## Protein composition of the early postnatal mouse hippocampus (control animals) (1 to 119 of 7666)

Whole hippocampi were taken from early postnatal control mice. They served as the controls in a study of a microglia-specific knockout of SHIP1 (encoded by Inpp5d), a lipid phosphatase linked to Alzheimer's disease risk. The study examined its role in complement-dependent synaptic pruning during development. Proteins were measured by label-free data-independent acquisition mass spectrometry.

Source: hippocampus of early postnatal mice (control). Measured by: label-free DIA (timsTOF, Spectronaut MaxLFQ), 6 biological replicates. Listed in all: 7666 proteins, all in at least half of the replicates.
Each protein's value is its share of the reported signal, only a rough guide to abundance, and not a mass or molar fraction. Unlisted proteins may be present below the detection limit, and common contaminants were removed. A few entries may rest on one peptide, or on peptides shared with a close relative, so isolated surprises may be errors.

{"symbol": "Tubb4b", "accession": "P68372", "protein name": "Tubulin beta-4B chain", "abundance (ppm)": 17000}
{"symbol": "Sptan1", "accession": "A3KGU9", "protein name": "Spectrin alpha chain, non-erythrocytic 1", "abundance (ppm)": 11000}
{"symbol": "Atp1a3", "accession": "Q6PIC6", "protein name": "Sodium/potassium-transporting ATPase subunit alpha-3", "abundance (ppm)": 10000}
{"symbol": "Hspa8", "accession": "P63017", "protein name": "Heat shock cognate 71 kDa protein", "abundance (ppm)": 7400}
{"symbol": "Sptbn1", "accession": "Q62261", "protein name": "Spectrin beta chain, non-erythrocytic 1", "abundance (ppm)": 6700}
{"symbol": "Cltc", "accession": "Q68FD5", "protein name": "Clathrin heavy chain 1", "abundance (ppm)": 6400}
{"symbol": "Dync1h1", "accession": "Q9JHU4", "protein name": "Cytoplasmic dynein 1 heavy chain 1", "abundance (ppm)": 6300}
{"symbol": "Actb", "accession": "P60710", "protein name": "Actin, cytoplasmic 1", "abundance (ppm)": 6300}
{"symbol": "Tuba4a", "accession": "P68368", "protein name": "Tubulin alpha-4A chain", "abundance (ppm)": 6200}
{"symbol": "Hsp90ab1", "accession": "P11499", "protein name": "Heat shock protein HSP 90-beta", "abundance (ppm)": 6100}
{"symbol": "Atp5f1b", "accession": "P56480", "protein name": "ATP synthase F(1) complex catalytic subunit beta, mitochondrial", "abundance (ppm)": 6100}
{"symbol": "Mdh2", "accession": "P08249", "protein name": "Malate dehydrogenase, mitochondrial", "abundance (ppm)": 6100}
{"symbol": "Atp5f1a", "accession": "Q03265", "protein name": "ATP synthase F(1) complex subunit alpha, mitochondrial", "abundance (ppm)": 5700}
{"symbol": "Tuba1c", "accession": "P68373", "protein name": "Tubulin alpha-1C chain", "abundance (ppm)": 5300}
{"symbol": "Ckb", "accession": "Q04447", "protein name": "Creatine kinase B-type", "abundance (ppm)": 5000}
{"symbol": "Nsf", "accession": "P46460", "protein name": "Vesicle-fusing ATPase", "abundance (ppm)": 5000}
{"symbol": "Crmp1", "accession": "Q6P1J1", "protein name": "Crmp1 protein", "abundance (ppm)": 4900}
{"symbol": "Pkm", "accession": "P52480", "protein name": "Pyruvate kinase PKM", "abundance (ppm)": 4800}
{"symbol": "Dpysl2", "accession": "O08553", "protein name": "Dihydropyrimidinase-related protein 2", "abundance (ppm)": 4700}
{"symbol": "Ncam1", "accession": "A0A0A6YY47", "protein name": "Neural cell adhesion molecule 1", "abundance (ppm)": 4700}
{"symbol": "Tubb2a", "accession": "Q7TMM9", "protein name": "Tubulin beta-2A chain", "abundance (ppm)": 4100}
{"symbol": "Map1b", "accession": "P14873", "protein name": "Microtubule-associated protein 1B", "abundance (ppm)": 3900}
{"symbol": "Dpysl3", "accession": "E9PWE8", "protein name": "Dihydropyrimidinase-related protein 3", "abundance (ppm)": 3800}
{"symbol": "Map2", "accession": "P20357", "protein name": "Microtubule-associated protein 2", "abundance (ppm)": 3700}
{"symbol": "Cntn1", "accession": "P12960", "protein name": "Contactin-1", "abundance (ppm)": 3600}
{"symbol": "Gapdh", "accession": "P16858", "protein name": "Glyceraldehyde-3-phosphate dehydrogenase", "abundance (ppm)": 3600}
{"symbol": "Cfl1", "accession": "P18760", "protein name": "Cofilin-1", "abundance (ppm)": 3600}
{"symbol": "Slc25a4", "accession": "P48962", "protein name": "ADP/ATP translocase 1", "abundance (ppm)": 3600}
{"symbol": "Aldoa", "accession": "A6ZI44", "protein name": "Fructose-bisphosphate aldolase", "abundance (ppm)": 3600}
{"symbol": "Mdh1", "accession": "P14152", "protein name": "Malate dehydrogenase, cytoplasmic", "abundance (ppm)": 3500}
{"symbol": "H4c1", "accession": "P62806", "protein name": "Histone H4", "abundance (ppm)": 3500}
{"symbol": "Aco2", "accession": "Q99KI0", "protein name": "Aconitate hydratase, mitochondrial", "abundance (ppm)": 3400}
{"symbol": "Eef1a1", "accession": "P10126", "protein name": "Elongation factor 1-alpha 1", "abundance (ppm)": 3400}
{"symbol": "Tubb3", "accession": "Q9ERD7", "protein name": "Tubulin beta-3 chain", "abundance (ppm)": 3400}
{"symbol": "Syt1", "accession": "P46096", "protein name": "Synaptotagmin-1", "abundance (ppm)": 3300}
{"symbol": "Atp1b1", "accession": "P14094", "protein name": "Sodium/potassium-transporting ATPase subunit beta-1", "abundance (ppm)": 3100}
{"symbol": "Stxbp1", "accession": "O08599", "protein name": "Syntaxin-binding protein 1", "abundance (ppm)": 3100}
{"symbol": "Ldha", "accession": "P06151", "protein name": "L-lactate dehydrogenase A chain", "abundance (ppm)": 3000}
{"symbol": "Vcp", "accession": "Q01853", "protein name": "Transitional endoplasmic reticulum ATPase", "abundance (ppm)": 3000}
{"symbol": "Hsp90aa1", "accession": "P07901", "protein name": "Heat shock protein HSP 90-alpha", "abundance (ppm)": 2900}
{"symbol": "Cs", "accession": "Q9CZU6", "protein name": "Citrate synthase, mitochondrial", "abundance (ppm)": 2900}
{"symbol": "Map1a", "accession": "A2ARP8", "protein name": "Microtubule-associated protein 1A", "abundance (ppm)": 2900}
{"symbol": "Eno1", "accession": "P17182", "protein name": "Alpha-enolase", "abundance (ppm)": 2700}
{"symbol": "Sptbn2", "accession": "Q68FG2", "protein name": "Spectrin beta chain", "abundance (ppm)": 2700}
{"symbol": "Gnao1", "accession": "P18872", "protein name": "Guanine nucleotide-binding protein G(o) subunit alpha", "abundance (ppm)": 2600}
{"symbol": "Ank2", "accession": "S4R2F3", "protein name": "Ankyrin-2", "abundance (ppm)": 2600}
{"symbol": "Hk1", "accession": "P17710", "protein name": "Hexokinase-1", "abundance (ppm)": 2600}
{"symbol": "Slc25a5", "accession": "P51881", "protein name": "ADP/ATP translocase 2", "abundance (ppm)": 2600}
{"symbol": "Uba1", "accession": "Q02053", "protein name": "Ubiquitin-like modifier-activating enzyme 1", "abundance (ppm)": 2500}
{"symbol": "Atp6v1a", "accession": "P50516", "protein name": "V-type proton ATPase catalytic subunit A", "abundance (ppm)": 2500}
{"symbol": "Pebp1", "accession": "P70296", "protein name": "Phosphatidylethanolamine-binding protein 1", "abundance (ppm)": 2500}
{"symbol": "Hpca", "accession": "P84075", "protein name": "Neuron-specific calcium-binding protein hippocalcin", "abundance (ppm)": 2400}
{"symbol": "Ywhaz", "accession": "P63101", "protein name": "14-3-3 protein zeta/delta", "abundance (ppm)": 2400}
{"symbol": "Dpysl5", "accession": "Q9EQF6", "protein name": "Dihydropyrimidinase-related protein 5", "abundance (ppm)": 2400}
{"symbol": "Camk2a", "accession": "P11798", "protein name": "Calcium/calmodulin-dependent protein kinase type II subunit alpha", "abundance (ppm)": 2400}
{"symbol": "Dnm1", "accession": "A0A0J9YUN4", "protein name": "Dynamin GTPase", "abundance (ppm)": 2300}
{"symbol": "Got1", "accession": "P05201", "protein name": "Aspartate aminotransferase, cytoplasmic", "abundance (ppm)": 2300}
{"symbol": "Ywhae", "accession": "P62259", "protein name": "14-3-3 protein epsilon", "abundance (ppm)": 2300}
{"symbol": "Ppia", "accession": "P17742", "protein name": "Peptidyl-prolyl cis-trans isomerase A", "abundance (ppm)": 2300}
{"symbol": "Gfap", "accession": "P03995", "protein name": "Glial fibrillary acidic protein", "abundance (ppm)": 2200}
{"symbol": "Pdia3", "accession": "P27773", "protein name": "Protein disulfide-isomerase A3", "abundance (ppm)": 2200}
{"symbol": "Atp6v1b2", "accession": "P62814", "protein name": "V-type proton ATPase subunit B, brain isoform", "abundance (ppm)": 2200}
{"symbol": "Gdi1", "accession": "P50396", "protein name": "Rab GDP dissociation inhibitor alpha", "abundance (ppm)": 2200}
{"symbol": "Fasn", "accession": "P19096", "protein name": "Fatty acid synthase", "abundance (ppm)": 2200}
{"symbol": "H2ac4/H2ac6/H2ac7/…", "accession": "C0HKE1", "protein name": "Histone H2A type 1-B", "abundance (ppm)": 2100}
{"symbol": "Ppp2r1a", "accession": "Q76MZ3", "protein name": "Serine/threonine-protein phosphatase 2A 65 kDa regulatory subunit A alpha isoform", "abundance (ppm)": 2100}
{"symbol": "Calm1/Calm2/Calm3", "accession": "P0DP26", "protein name": "Calmodulin-1", "abundance (ppm)": 2000}
{"symbol": "Idh3a", "accession": "Q9D6R2", "protein name": "Isocitrate dehydrogenase [NAD] subunit alpha, mitochondrial", "abundance (ppm)": 2000}
{"symbol": "Crym", "accession": "O54983", "protein name": "Ketimine reductase mu-crystallin", "abundance (ppm)": 2000}
{"symbol": "Pgk1", "accession": "P09411", "protein name": "Phosphoglycerate kinase 1", "abundance (ppm)": 2000}
{"symbol": "Ap2a1", "accession": "P17426", "protein name": "AP-2 complex subunit alpha-1", "abundance (ppm)": 2000}
{"symbol": "Hnrnpa2b1", "accession": "O88569", "protein name": "Heterogeneous nuclear ribonucleoproteins A2/B1", "abundance (ppm)": 2000}
{"symbol": "Gnb2", "accession": "P62880", "protein name": "Guanine nucleotide-binding protein G(I)/G(S)/G(T) subunit beta-2", "abundance (ppm)": 2000}
{"symbol": "Pgam1", "accession": "Q9DBJ1", "protein name": "Phosphoglycerate mutase 1", "abundance (ppm)": 2000}
{"symbol": "Eef2", "accession": "P58252", "protein name": "Elongation factor 2", "abundance (ppm)": 2000}
{"symbol": "Ap2b1", "accession": "Q9DBG3", "protein name": "AP-2 complex subunit beta", "abundance (ppm)": 2000}
{"symbol": "Hspd1", "accession": "P63038", "protein name": "60 kDa heat shock protein, mitochondrial", "abundance (ppm)": 2000}
{"symbol": "Glul", "accession": "P15105", "protein name": "Glutamine synthetase", "abundance (ppm)": 2000}
{"symbol": "Rps27a", "accession": "P62983", "protein name": "Ubiquitin-ribosomal protein eS31 fusion protein", "abundance (ppm)": 1900}
{"symbol": "Vdac1", "accession": "F2Z471", "protein name": "Voltage-dependent anion-selective channel protein 1", "abundance (ppm)": 1900}
{"symbol": "Ywhag", "accession": "P61982", "protein name": "14-3-3 protein gamma", "abundance (ppm)": 1900}
{"symbol": "Atp2b1", "accession": "G5E829", "protein name": "Plasma membrane calcium-transporting ATPase 1", "abundance (ppm)": 1900}
{"symbol": "Hbb-bs", "accession": "A8DUK4", "protein name": "Beta-globin", "abundance (ppm)": 1900}
{"symbol": "Tubb5", "accession": "P99024", "protein name": "Tubulin beta-5 chain", "abundance (ppm)": 1900}
{"symbol": "Fscn1", "accession": "Q61553", "protein name": "Fascin", "abundance (ppm)": 1800}
{"symbol": "Eno2", "accession": "P17183", "protein name": "Gamma-enolase", "abundance (ppm)": 1800}
{"symbol": "Atp1a1", "accession": "Q8VDN2", "protein name": "Sodium/potassium-transporting ATPase subunit alpha-1", "abundance (ppm)": 1800}
{"symbol": "Camk2b", "accession": "Q5SVJ0", "protein name": "Calcium/calmodulin-dependent protein kinase", "abundance (ppm)": 1800}
{"symbol": "Ppp3cb", "accession": "P48453", "protein name": "Serine/threonine-protein phosphatase 2B catalytic subunit beta isoform", "abundance (ppm)": 1700}
{"symbol": "Ywhah", "accession": "P68510", "protein name": "14-3-3 protein eta", "abundance (ppm)": 1700}
{"symbol": "Ncdn", "accession": "Q9Z0E0", "protein name": "Neurochondrin", "abundance (ppm)": 1700}
{"symbol": "Calr", "accession": "P14211", "protein name": "Calreticulin", "abundance (ppm)": 1700}
{"symbol": "Gpi", "accession": "P06745", "protein name": "Glucose-6-phosphate isomerase", "abundance (ppm)": 1700}
{"symbol": "Prdx2", "accession": "Q61171", "protein name": "Peroxiredoxin-2", "abundance (ppm)": 1700}
{"symbol": "Gdi2", "accession": "Q61598", "protein name": "Rab GDP dissociation inhibitor beta", "abundance (ppm)": 1700}
{"symbol": "Uqcrc1", "accession": "Q9CZ13", "protein name": "Cytochrome b-c1 complex subunit 1, mitochondrial", "abundance (ppm)": 1600}
{"symbol": "Got2", "accession": "P05202", "protein name": "Aspartate aminotransferase, mitochondrial", "abundance (ppm)": 1600}
{"symbol": "Dpysl4", "accession": "O35098", "protein name": "Dihydropyrimidinase-related protein 4", "abundance (ppm)": 1600}
{"symbol": "Atp1a2", "accession": "Q6PIE5", "protein name": "Sodium/potassium-transporting ATPase subunit alpha-2", "abundance (ppm)": 1600}
{"symbol": "Ldhb", "accession": "P16125", "protein name": "L-lactate dehydrogenase B chain", "abundance (ppm)": 1600}
{"symbol": "Vsnl1", "accession": "P62761", "protein name": "Visinin-like protein 1", "abundance (ppm)": 1600}
{"symbol": "Aldoc", "accession": "P05063", "protein name": "Fructose-bisphosphate aldolase C", "abundance (ppm)": 1500}
{"symbol": "Hspa5", "accession": "P20029", "protein name": "Endoplasmic reticulum chaperone BiP", "abundance (ppm)": 1500}
{"symbol": "Atp6v0d1", "accession": "P51863", "protein name": "V-type proton ATPase subunit d 1", "abundance (ppm)": 1500}
{"symbol": "Hnrnpk", "accession": "B2M1R6", "protein name": "Heterogeneous nuclear ribonucleoprotein K", "abundance (ppm)": 1500}
{"symbol": "Glud1", "accession": "P26443", "protein name": "Glutamate dehydrogenase 1, mitochondrial", "abundance (ppm)": 1500}
{"symbol": "Hspa4", "accession": "Q3U2G2", "protein name": "Heat shock 70 kDa protein 4", "abundance (ppm)": 1500}
{"symbol": "Actn4", "accession": "A0A1L1SV25", "protein name": "Alpha-actinin-4", "abundance (ppm)": 1500}
{"symbol": "Acot7", "accession": "Q91V12", "protein name": "Cytosolic acyl coenzyme A thioester hydrolase", "abundance (ppm)": 1500}
{"symbol": "Hsp90b1", "accession": "P08113", "protein name": "Endoplasmin", "abundance (ppm)": 1500}
{"symbol": "Pdhb", "accession": "Q9D051", "protein name": "Pyruvate dehydrogenase E1 component subunit beta, mitochondrial", "abundance (ppm)": 1400}
{"symbol": "Myo5a", "accession": "D3YZ62", "protein name": "Unconventional myosin-Va", "abundance (ppm)": 1400}
{"symbol": "Uchl1", "accession": "Q9R0P9", "protein name": "Ubiquitin carboxyl-terminal hydrolase isozyme L1", "abundance (ppm)": 1400}
{"symbol": "Ckmt1", "accession": "P30275", "protein name": "Creatine kinase U-type, mitochondrial", "abundance (ppm)": 1400}
{"symbol": "Prdx5", "accession": "P99029", "protein name": "Peroxiredoxin-5, mitochondrial", "abundance (ppm)": 1400}
{"symbol": "Atp6v0a1", "accession": "Q9Z1G4", "protein name": "V-type proton ATPase 116 kDa subunit a 1", "abundance (ppm)": 1400}
{"symbol": "Gda", "accession": "Q9R111", "protein name": "Guanine deaminase", "abundance (ppm)": 1400}
{"symbol": "Tubb2b", "accession": "Q9CWF2", "protein name": "Tubulin beta-2B chain", "abundance (ppm)": 1400}
{"symbol": "Lsamp", "accession": "Q8BLK3", "protein name": "Limbic system-associated membrane protein", "abundance (ppm)": 1300}

Cytoskeletal proteins such as tubulins and non-erythroid spectrins dominate the top of the list, alongside the neuron-specific sodium pump subunit Atp1a3 and synaptic vesicle machinery such as Nsf, Stxbp1 and Synaptotagmin-1. Proteins typical of growing axons and dendrites rank high (Dpysl2, Dpysl3, Crmp1, Map1b, Ncam1), as expected for brain tissue that is still maturing. Microglia are a small minority of cells in this tissue, so their proteins contribute little to the whole-tissue profile. Values are each protein's share of the total measured signal, not absolute amounts.